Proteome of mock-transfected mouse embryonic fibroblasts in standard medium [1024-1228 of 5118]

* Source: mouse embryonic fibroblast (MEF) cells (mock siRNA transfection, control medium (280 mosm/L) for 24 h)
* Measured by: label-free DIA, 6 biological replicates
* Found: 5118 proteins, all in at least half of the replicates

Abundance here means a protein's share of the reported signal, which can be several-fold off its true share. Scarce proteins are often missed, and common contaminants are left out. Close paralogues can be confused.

gene name	abundance (ppm)
Psme2	150
Ktn1	150
Npm3	150
Tmem214	150
Bag3	150
Suclg1	150
Impa1	150
Lman1	150
Csnk1a1	150
Ipo4	150
Slc16a1	150
Supt16h	150
Polr2b	150
Psmd9	150
Rplp2	150
Cops7a	150
Hnrnpdl	150
Drg2	150
Tmed2	150
Rrs1	150
Numa1	150
Chtop	150
Sae1	150
Prpf3	150
Adss2	150
Dbnl	150
Dnajb11	150
Capns1	150
Sri	150
Csnk2a1	150
Gnas	150
Mthfd2	150
Gatad2b	150
Anp32a	150
Ddx42	150
Msln	150
Vasp	140
Rcn1	140
Acadvl	140
Dnajc9	140
Pdcd10	140
Scpep1	140
Sun2	140
Hcfc1	140
Zmpste24	140
Sh3glb2	140
Gnai3	140
Pum3	140
Cat	140
Rbms2	140
Chchd3	140
Esyt1	140
Ncln	140
Nes	140
Psmd5	140
Col3a1	140
Atox1	140
Acot1/Acot2	140
Macroh2a2	140
Srp68	140
Nedd4	140
Preb	140
Pls3	140
Hist2h2aa1	140
Csrp1	140
Srp54	140
Gpd2	140
Ube2z	140
Ssr4	140
Psme3	140
Ugp2	140
Ociad1	140
Map1s	140
Ces2c	140
Dlg1	140
Rnmt	140
Prmt5	140
Ebna1bp2	140
Rhoa	140
Hadh	140
Acin1	140
Purb	140
Ide	140
Gstm1	140
Eif3f	140
Ehd2	140
Mapk3	140
Thop1	140
Col6a1	140
Arl6ip5	140
Igsf8	140
Btf3l4	140
Mrpl9	140
Pno1	140
Lamb1	140
Dnajc3	140
Uqcr10	140
Ptk7	130
Magt1	130
Mogs	130
Eef1a2	130
Smchd1	130
Slc2a1	130
Nsun2	130
Lmnb2	130
Lsm6	130
Ndufs3	130
Lig1	130
Glo1	130
Smu1	130
Dstn	130
Ddx46	130
Dab2	130
Ppp1r12a	130
Mrpl45	130
Kpna4/Kpna3	130
Efhd2	130
Ndufs2	130
Epdr1	130
Dnajc2	130
Map6	130
Smpdl3b	130
Rab33b	130
Far1	130
Ero1a	130
Acp1	130
Edc4	130
Hmga2	130
Reep5	130
Arpin	130
Pkn1	130
Zranb2	130
Top2b	130
Iars2	130
Mki67	130
Msh2	130
Rdx	130
Plscr3	130
Ehd4	130
Rbm28	130
Yme1l1	130
Ik	130
Acaca	130
Ergic1	130
Ncapd2	130
Luc7l2	130
Tmed5	130
Akr1b8	130
Samm50	130
Rsu1	130
Smarcb1	130
Pgam5	130
Aldh9a1	130
Psmd7	130
Cherp	130
Atxn10	130
Eif5	130
Chlsn	130
Mrps28	130
Faf2	130
Prkrip1	130
Ahctf1	130
Atp5mf	130
Lgals3	130
FAM120A	130
Mtx1	130
Snap23	130
Nomo1	130
Igf2bp2	130
Slc25a1	130
Pakap	130
Skp1	130
Tjp1	130
Prps1	130
Map1b	130
Nat10	130
Pld3	130
Nampt	130
Nup133	130
Rdh11	130
Emc6	130
Cfdp1	130
Tinagl1	120
Qki	120
Zfpl1	120
Blvra	120
Col4a2	120
Glipr2	120
Cpsf7	120
Poldip3	120
Cyfip1	120
Cops3	120
Pawr	120
Sf3b5	120
Dnaja3	120
Cotl1	120
Pcyt1a	120
Znf593	120
Vapb	120
Sgpl1	120
Fkbp8	120
Nup35	120
Nrdc	120
Mrpl37	120
Ptbp3	120